**Proteins of cultured primary human skeletal muscle myotubes [1-219 of 3286]**

Satellite cells were isolated from vastus lateralis muscle biopsies of adult volunteers and grown, then differentiated into multinucleated myotubes for about a week before harvest. Biopsies were taken before and after seven weeks of dietary krill oil, a supplement rich in the omega-3 fatty acids EPA and DHA and the antioxidant astaxanthin. Cultured myotubes keep many traits of their donors' muscle but are less mature than adult muscle fibres.

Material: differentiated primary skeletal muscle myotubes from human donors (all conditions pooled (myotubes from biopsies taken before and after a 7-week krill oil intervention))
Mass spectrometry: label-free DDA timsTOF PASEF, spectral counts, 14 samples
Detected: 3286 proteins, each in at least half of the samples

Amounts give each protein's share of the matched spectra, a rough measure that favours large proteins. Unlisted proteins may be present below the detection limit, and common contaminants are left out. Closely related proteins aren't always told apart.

| Rank | Gene name | Name | Share (%) | Found in |
| --- | --- | --- | --- | --- |
| 1 | AHNAK | Neuroblast differentiation-associated protein AHNAK | 0.86 | 14/14 |
| 2 | PLEC | Plectin | 0.77 | 14/14 |
| 3 | TLN1 | Talin-1 | 0.59 | 14/14 |
| 4 | MYH9 | Myosin-9 | 0.55 | 14/14 |
| 5 | DYNC1H1 | Cytoplasmic dynein 1 heavy chain 1 | 0.54 | 14/14 |
| 6 | FLNA | Filamin-A | 0.5 | 14/14 |
| 7 | FLNC | Filamin-C | 0.46 | 14/14 |
| 8 | SPTBN1 | Spectrin beta chain, non-erythrocytic 1 | 0.36 | 14/14 |
| 9 | VIM | Vimentin | 0.35 | 14/14 |
| 10 | SPTAN1 | Spectrin alpha chain, non-erythrocytic 1 | 0.34 | 14/14 |
| 11 | AHNAK2 | Protein AHNAK2 | 0.33 | 14/14 |
| 12 | MAP1B | Microtubule-associated protein 1B | 0.32 | 14/14 |
| 13 | COL6A3 | Collagen alpha-3(VI) chain | 0.32 | 13/14 |
| 14 | CLTC | Clathrin heavy chain 1 | 0.31 | 14/14 |
| 15 | PRKDC | DNA-dependent protein kinase catalytic subunit | 0.3 | 14/14 |
| 16 | MYOF | Myoferlin | 0.29 | 14/14 |
| 17 | FLNB | Filamin-B | 0.27 | 14/14 |
| 18 | ACTB | Actin, cytoplasmic 1 | 0.27 | 14/14 |
| 19 | IQGAP1 | Ras GTPase-activating-like protein IQGAP1 | 0.26 | 14/14 |
| 20 | PKM | Pyruvate kinase PKM | 0.26 | 14/14 |
| 21 | ACTN4 | Alpha-actinin-4 | 0.24 | 14/14 |
| 22 | FN1 | Fibronectin | 0.24 | 14/14 |
| 23 | GAPDH | Glyceraldehyde-3-phosphate dehydrogenase | 0.24 | 14/14 |
| 24 | FASN | Fatty acid synthase | 0.23 | 14/14 |
| 25 | LRP1 | Prolow-density lipoprotein receptor-related protein 1 | 0.23 | 14/14 |
| 26 | HSPD1 | 60 kDa heat shock protein, mitochondrial | 0.22 | 14/14 |
| 27 | HSPA5 | Endoplasmic reticulum chaperone BiP | 0.22 | 14/14 |
| 28 | EPRS1 | Bifunctional glutamate/proline--tRNA ligase | 0.22 | 14/14 |
| 29 | ATP5F1B | ATP synthase F(1) complex subunit beta, mitochondrial | 0.21 | 14/14 |
| 30 | HSPA8 | Heat shock cognate 71 kDa protein | 0.21 | 14/14 |
| 31 | EEF2 | Elongation factor 2 | 0.21 | 14/14 |
| 32 | HSP90B1 | Endoplasmin | 0.21 | 14/14 |
| 33 | ANPEP | Aminopeptidase N | 0.21 | 14/14 |
| 34 | ENO1 | Alpha-enolase | 0.2 | 14/14 |
| 35 | COPA | Coatomer subunit alpha | 0.2 | 14/14 |
| 36 | VCP | Transitional endoplasmic reticulum ATPase | 0.2 | 14/14 |
| 37 | HADHA | Trifunctional enzyme subunit alpha, mitochondrial | 0.19 | 14/14 |
| 38 | IPO5 | Importin-5 | 0.19 | 14/14 |
| 39 | GDI2 | Rab GDP dissociation inhibitor beta | 0.18 | 14/14 |
| 40 | COL1A1 | Collagen alpha-1(I) chain | 0.18 | 14/14 |
| 41 | ANXA2 | Annexin A2 | 0.18 | 14/14 |
| 42 | EHD2 | EH domain-containing protein 2 | 0.18 | 14/14 |
| 43 | GCN1 | Stalled ribosome sensor GCN1 | 0.18 | 14/14 |
| 44 | MVP | Major vault protein | 0.18 | 14/14 |
| 45 | DPYSL2 | Dihydropyrimidinase-related protein 2 | 0.18 | 14/14 |
| 46 | MAP4 | Microtubule-associated protein 4 | 0.18 | 14/14 |
| 47 | TUBB | Tubulin beta chain | 0.18 | 14/14 |
| 48 | VCL | Vinculin | 0.17 | 14/14 |
| 49 | RRBP1 | Ribosome-binding protein 1 | 0.17 | 14/14 |
| 50 | LMNA | Prelamin-A/C | 0.17 | 14/14 |
| 51 | EEF1A1 | Elongation factor 1-alpha 1 | 0.17 | 14/14 |
| 52 | ATP2A2 | Sarcoplasmic/endoplasmic reticulum calcium ATPase 2 | 0.17 | 14/14 |
| 53 | PGK1 | Phosphoglycerate kinase 1 | 0.17 | 14/14 |
| 54 | AKAP12 | A-kinase anchor protein 12 | 0.17 | 14/14 |
| 55 | HDLBP | Vigilin | 0.17 | 14/14 |
| 56 | EEA1 | Early endosome antigen 1 | 0.16 | 14/14 |
| 57 | STAT1 | Signal transducer and activator of transcription 1-alpha/beta | 0.16 | 14/14 |
| 58 | MSN | Moesin | 0.16 | 14/14 |
| 59 | HUWE1 | E3 ubiquitin-protein ligase HUWE1 | 0.16 | 14/14 |
| 60 | ANXA6 | Annexin A6 | 0.16 | 14/14 |
| 61 | COPG1 | Coatomer subunit gamma-1 | 0.15 | 14/14 |
| 62 | PYGB | Glycogen phosphorylase, brain form | 0.15 | 14/14 |
| 63 | TLN2 | Talin-2 | 0.15 | 14/14 |
| 64 | PDIA3 | Protein disulfide-isomerase A3 | 0.15 | 14/14 |
| 65 | CAP1 | Adenylyl cyclase-associated protein 1 | 0.15 | 14/14 |
| 66 | COPB1 | Coatomer subunit beta | 0.15 | 14/14 |
| 67 | ATIC | Bifunctional purine biosynthesis protein ATIC | 0.15 | 14/14 |
| 68 | AP2A1 | AP-2 complex subunit alpha-1 | 0.15 | 14/14 |
| 69 | CCT3 | T-complex protein 1 subunit gamma | 0.15 | 14/14 |
| 70 | LRPPRC | Leucine-rich PPR motif-containing protein, mitochondrial | 0.15 | 14/14 |
| 71 | CCT7 | T-complex protein 1 subunit eta | 0.15 | 14/14 |
| 72 | AP2B1 | AP-2 complex subunit beta | 0.15 | 14/14 |
| 73 | WDR1 | WD repeat-containing protein 1 | 0.15 | 14/14 |
| 74 | SND1 | Staphylococcal nuclease domain-containing protein 1 | 0.15 | 14/14 |
| 75 | UBA1 | Ubiquitin-like modifier-activating enzyme 1 | 0.15 | 14/14 |
| 76 | COL12A1 | Collagen alpha-1(XII) chain | 0.14 | 14/14 |
| 77 | P4HB | Protein disulfide-isomerase | 0.14 | 14/14 |
| 78 | ACLY | ATP-citrate synthase | 0.14 | 14/14 |
| 79 | HSPA9 | Stress-70 protein, mitochondrial | 0.14 | 14/14 |
| 80 | COL1A2 | Collagen alpha-2(I) chain | 0.14 | 14/14 |
| 81 | TUBA1B | Tubulin alpha-1B chain | 0.14 | 14/14 |
| 82 | CCT2 | T-complex protein 1 subunit beta | 0.14 | 14/14 |
| 83 | ATP2B4 | Plasma membrane calcium-transporting ATPase 4 | 0.14 | 14/14 |
| 84 | UBR4 | E3 ubiquitin-protein ligase UBR4 | 0.14 | 14/14 |
| 85 | CAND1 | Cullin-associated NEDD8-dissociated protein 1 | 0.13 | 14/14 |
| 86 | ATP5F1A | ATP synthase F(1) complex subunit alpha, mitochondrial | 0.13 | 14/14 |
| 87 | MACF1 | Microtubule-actin cross-linking factor 1, isoforms 1/2/3/4/5 | 0.13 | 14/14 |
| 88 | LDHA | L-lactate dehydrogenase A chain | 0.13 | 14/14 |
| 89 | UGGT1 | UDP-glucose:glycoprotein glucosyltransferase 1 | 0.13 | 14/14 |
| 90 | PLS3 | Plastin-3 | 0.13 | 14/14 |
| 91 | ALDOA | Fructose-bisphosphate aldolase A | 0.13 | 14/14 |
| 92 | UGDH | UDP-glucose 6-dehydrogenase | 0.13 | 14/14 |
| 93 | PLIN3 | Perilipin-3 | 0.13 | 14/14 |
| 94 | KTN1 | Kinectin | 0.13 | 14/14 |
| 95 | MAP1A | Microtubule-associated protein 1A | 0.13 | 14/14 |
| 96 | ECPAS | Proteasome adapter and scaffold protein ECM29 | 0.13 | 14/14 |
| 97 | RNH1 | Ribonuclease inhibitor | 0.13 | 14/14 |
| 98 | ANXA1 | Annexin A1 | 0.13 | 14/14 |
| 99 | PFKP | ATP-dependent 6-phosphofructokinase, platelet type | 0.13 | 14/14 |
| 100 | MYO1C | Unconventional myosin-Ic | 0.12 | 14/14 |
| 101 | LMO7 | LIM domain only protein 7 | 0.12 | 14/14 |
| 102 | IMMT | MICOS complex subunit MIC60 | 0.12 | 14/14 |
| 103 | CKAP4 | Cytoskeleton-associated protein 4 | 0.12 | 14/14 |
| 104 | GSN | Gelsolin | 0.12 | 14/14 |
| 105 | PDIA4 | Protein disulfide-isomerase A4 | 0.12 | 14/14 |
| 106 | SEC31A | Protein transport protein Sec31A | 0.12 | 14/14 |
| 107 | COPB2 | Coatomer subunit beta' | 0.12 | 14/14 |
| 108 | SEC23A | Protein transport protein Sec23A | 0.12 | 14/14 |
| 109 | HSD17B4 | Peroxisomal multifunctional enzyme type 2 | 0.12 | 14/14 |
| 110 | ANXA5 | Annexin A5 | 0.12 | 14/14 |
| 111 | PRDX6 | Peroxiredoxin-6 | 0.12 | 14/14 |
| 112 | HSPA4 | Heat shock 70 kDa protein 4 | 0.12 | 14/14 |
| 113 | AKR1C1 | Aldo-keto reductase family 1 member C1 | 0.12 | 14/14 |
| 114 | VDAC1 | Non-selective voltage-gated ion channel VDAC1 | 0.12 | 14/14 |
| 115 | SERPINH1 | Serpin H1 | 0.12 | 14/14 |
| 116 | PSMD2 | 26S proteasome non-ATPase regulatory subunit 2 | 0.12 | 14/14 |
| 117 | KIF5B | Kinesin-1 heavy chain | 0.12 | 14/14 |
| 118 | HSP90AB1 | Heat shock protein HSP 90-beta | 0.12 | 14/14 |
| 119 | GARS1 | Glycine--tRNA ligase | 0.12 | 14/14 |
| 120 | GPI | Glucose-6-phosphate isomerase | 0.11 | 14/14 |
| 121 | HK1 | Hexokinase-1 | 0.11 | 14/14 |
| 122 | NOMO2 | BOS complex subunit NOMO2 | 0.11 | 14/14 |
| 123 | COL6A1 | Collagen alpha-1(VI) chain | 0.11 | 14/14 |
| 124 | VARS1 | Valine--tRNA ligase | 0.11 | 14/14 |
| 125 | WARS1 | Tryptophan--tRNA ligase, cytoplasmic | 0.11 | 14/14 |
| 126 | DST | Dystonin | 0.11 | 14/14 |
| 127 | HSPA1A | Heat shock 70 kDa protein 1A | 0.11 | 14/14 |
| 128 | IARS1 | Isoleucine--tRNA ligase, cytoplasmic | 0.11 | 14/14 |
| 129 | CTSD | Cathepsin D | 0.11 | 14/14 |
| 130 | PPIA | Peptidyl-prolyl cis-trans isomerase A | 0.11 | 14/14 |
| 131 | DCTN1 | Dynactin subunit 1 | 0.11 | 14/14 |
| 132 | SLC25A6 | ADP/ATP translocase 3 | 0.11 | 14/14 |
| 133 | PTBP1 | Polypyrimidine tract-binding protein 1 | 0.11 | 14/14 |
| 134 | ALDH1L2 | Mitochondrial 10-formyltetrahydrofolate dehydrogenase | 0.11 | 14/14 |
| 135 | PGM1 | Phosphoglucomutase-1 | 0.11 | 14/14 |
| 136 | CCT5 | T-complex protein 1 subunit epsilon | 0.11 | 14/14 |
| 137 | NCL | Nucleolin | 0.11 | 14/14 |
| 138 | AARS1 | Alanine--tRNA ligase, cytoplasmic | 0.11 | 14/14 |
| 139 | MYH10 | Myosin-10 | 0.11 | 14/14 |
| 140 | TXNRD1 | Thioredoxin reductase 1, cytoplasmic | 0.11 | 14/14 |
| 141 | GANAB | Neutral alpha-glucosidase AB | 0.11 | 14/14 |
| 142 | CCT4 | T-complex protein 1 subunit delta | 0.11 | 14/14 |
| 143 | ESYT1 | Extended synaptotagmin-1 | 0.11 | 14/14 |
| 144 | FBN1 | Fibrillin-1 | 0.11 | 13/14 |
| 145 | PGAM1 | Phosphoglycerate mutase 1 | 0.11 | 14/14 |
| 146 | COL3A1 | Collagen alpha-1(III) chain | 0.11 | 14/14 |
| 147 | DPP4 | Dipeptidyl peptidase 4 | 0.1 | 14/14 |
| 148 | TCP1 | T-complex protein 1 subunit alpha | 0.1 | 14/14 |
| 149 | AOX1 | Aldehyde oxidase | 0.1 | 13/14 |
| 150 | PSAP | Prosaposin | 0.1 | 14/14 |
| 151 | LAMC1 | Laminin subunit gamma-1 | 0.1 | 14/14 |
| 152 | PDCD6IP | Programmed cell death 6-interacting protein | 0.1 | 14/14 |
| 153 | EHD1 | EH domain-containing protein 1 | 0.1 | 14/14 |
| 154 | CAPN2 | Calpain-2 catalytic subunit | 0.1 | 14/14 |
| 155 | G6PD | Glucose-6-phosphate 1-dehydrogenase | 0.1 | 14/14 |
| 156 | SQOR | Sulfide:quinone oxidoreductase, mitochondrial | 0.1 | 14/14 |
| 157 | HSD17B10 | 3-hydroxyacyl-CoA dehydrogenase type-2 | 0.099 | 14/14 |
| 158 | LDHB | L-lactate dehydrogenase B chain | 0.099 | 14/14 |
| 159 | RARS1 | Arginine--tRNA ligase, cytoplasmic | 0.099 | 14/14 |
| 160 | PSMD1 | 26S proteasome non-ATPase regulatory subunit 1 | 0.099 | 14/14 |
| 161 | NPEPPS | Puromycin-sensitive aminopeptidase | 0.099 | 14/14 |
| 162 | RAI14 | Ankycorbin | 0.099 | 14/14 |
| 163 | ACO2 | Aconitate hydratase, mitochondrial | 0.099 | 14/14 |
| 164 | TNKS1BP1 | 182 kDa tankyrase-1-binding protein | 0.098 | 14/14 |
| 165 | MYH3 | Myosin-3 | 0.098 | 8/14 |
| 166 | ILF3 | Interleukin enhancer-binding factor 3 | 0.097 | 14/14 |
| 167 | CALD1 | Caldesmon | 0.097 | 14/14 |
| 168 | DHX9 | ATP-dependent RNA helicase A | 0.096 | 14/14 |
| 169 | NNT | NAD(P) transhydrogenase, mitochondrial | 0.095 | 14/14 |
| 170 | HYOU1 | Hypoxia up-regulated protein 1 | 0.095 | 14/14 |
| 171 | TPI1 | Triosephosphate isomerase | 0.095 | 14/14 |
| 172 | MDH2 | Malate dehydrogenase, mitochondrial | 0.095 | 14/14 |
| 173 | ATP1A1 | Sodium/potassium-transporting ATPase subunit alpha-1 | 0.095 | 14/14 |
| 174 | PRDX1 | Peroxiredoxin-1 | 0.095 | 14/14 |
| 175 | ATP6V1A | V-type proton ATPase catalytic subunit A | 0.095 | 14/14 |
| 176 | PPP2R1A | Serine/threonine-protein phosphatase 2A 65 kDa regulatory subunit A alpha isoform | 0.094 | 14/14 |
| 177 | RTN4 | Reticulon-4 | 0.094 | 14/14 |
| 178 | PCYOX1 | Prenylcysteine oxidase 1 | 0.094 | 14/14 |
| 179 | TKT | Transketolase | 0.093 | 14/14 |
| 180 | ACTN1 | Alpha-actinin-1 | 0.093 | 14/14 |
| 181 | LARS1 | Leucine--tRNA ligase, cytoplasmic | 0.093 | 14/14 |
| 182 | CFL1 | Cofilin-1 | 0.093 | 14/14 |
| 183 | HSP90AA1 | Heat shock protein HSP 90-alpha | 0.093 | 14/14 |
| 184 | AP3D1 | AP-3 complex subunit delta-1 | 0.092 | 14/14 |
| 185 | SVIL | Supervillin | 0.092 | 13/14 |
| 186 | PHGDH | D-3-phosphoglycerate dehydrogenase | 0.091 | 14/14 |
| 187 | MARS1 | Methionine--tRNA ligase, cytoplasmic | 0.091 | 14/14 |
| 188 | PRPF8 | Pre-mRNA-processing-splicing factor 8 | 0.091 | 14/14 |
| 189 | ACTC1 | Actin, alpha cardiac muscle 1 | 0.091 | 14/14 |
| 190 | CTNNA1 | Catenin alpha-1 | 0.091 | 14/14 |
| 191 | EPB41L3 | Band 4.1-like protein 3 | 0.091 | 13/14 |
| 192 | ACTR2 | Actin-related protein 2 | 0.09 | 14/14 |
| 193 | ACAA2 | 3-ketoacyl-CoA thiolase, mitochondrial | 0.09 | 14/14 |
| 194 | TRIM25 | E3 ubiquitin/ISG15 ligase TRIM25 | 0.09 | 14/14 |
| 195 | RPN2 | Dolichyl-diphosphooligosaccharide--protein glycosyltransferase subunit 2 | 0.09 | 14/14 |
| 196 | IPO7 | Importin-7 | 0.09 | 14/14 |
| 197 | UGP2 | UTP--glucose-1-phosphate uridylyltransferase | 0.09 | 14/14 |
| 198 | NES | Nestin | 0.09 | 14/14 |
| 199 | RPN1 | Dolichyl-diphosphooligosaccharide--protein glycosyltransferase subunit 1 | 0.09 | 14/14 |
| 200 | CCT8 | T-complex protein 1 subunit theta | 0.089 | 14/14 |
| 201 | ACTR3 | Actin-related protein 3 | 0.089 | 14/14 |
| 202 | DNAJC13 | DnaJ homolog subfamily C member 13 | 0.089 | 14/14 |
| 203 | PYGL | Glycogen phosphorylase, liver form | 0.089 | 14/14 |
| 204 | PFKL | ATP-dependent 6-phosphofructokinase, liver type | 0.089 | 14/14 |
| 205 | EIF4G1 | Eukaryotic translation initiation factor 4 gamma 1 | 0.088 | 14/14 |
| 206 | RPL4 | Large ribosomal subunit protein uL4 | 0.088 | 14/14 |
| 207 | ACTR1A | Alpha-centractin | 0.088 | 14/14 |
| 208 | STAT3 | Signal transducer and activator of transcription 3 | 0.087 | 14/14 |
| 209 | FERMT2 | Fermitin family homolog 2 | 0.087 | 14/14 |
| 210 | CYB5R3 | NADH-cytochrome b5 reductase 3 | 0.086 | 14/14 |
| 211 | USO1 | General vesicular transport factor p115 | 0.086 | 14/14 |
| 212 | HNRNPU | Heterogeneous nuclear ribonucleoprotein U | 0.086 | 14/14 |
| 213 | HNRNPM | Heterogeneous nuclear ribonucleoprotein M | 0.086 | 14/14 |
| 214 | ECHS1 | Enoyl-CoA hydratase, mitochondrial | 0.086 | 14/14 |
| 215 | ITGAV | Integrin alpha-V | 0.086 | 14/14 |
| 216 | CLIC4 | Chloride intracellular channel protein 4 | 0.086 | 14/14 |
| 217 | DNM1L | Dynamin-1-like protein | 0.085 | 14/14 |
| 218 | FH | Fumarate hydratase, mitochondrial | 0.085 | 14/14 |
| 219 | INF2 | Inverted formin-2 | 0.084 | 14/14 |

Large cytoskeletal and membrane scaffold proteins such as AHNAK, plectin, talin-1 and the filamins lead the list, alongside nonmuscle myosin-9 and vimentin, which fits immature cultured myotubes more than adult muscle. Filamin-C and myoferlin, both linked to muscle differentiation and myoblast fusion, rank high. Collagens and fibronectin reflect matrix laid down in culture, and some may come from residual fibroblasts. Values are each protein's share of all spectral counts, not absolute amounts. The 14 replicates include paired cultures from the same donors taken before and after the intervention, so they come from fewer individuals.